TCA cycle intermediates, lactate and glutamate in skeletal muscle of control mice

Skeletal muscle from control mice was analysed by gas chromatography–mass spectrometry for a targeted panel of tricarboxylic acid (TCA) cycle intermediates, together with lactate and glutamate, reported as percentage shares of the measured panel. The controls served as the reference for mice lacking insulin and IGF-1 receptors, FoxO transcription factors, or both in muscle, and for streptozotocin-induced insulin-deficient diabetes.

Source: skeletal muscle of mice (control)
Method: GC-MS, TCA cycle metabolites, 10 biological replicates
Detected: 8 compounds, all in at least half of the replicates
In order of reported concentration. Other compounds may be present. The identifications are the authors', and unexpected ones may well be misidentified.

Lactic acid; Glutamic acid; Succinic acid; Fumaric acid; Malic acid; Citric acid; Isocitric acid; Oxaloacetic acid.

Lactic acid makes up by far the largest share, consistent with glycolytic flux in skeletal muscle and lactate build-up during tissue collection. Only a small targeted panel was measured, so the ranking reflects these metabolites alone.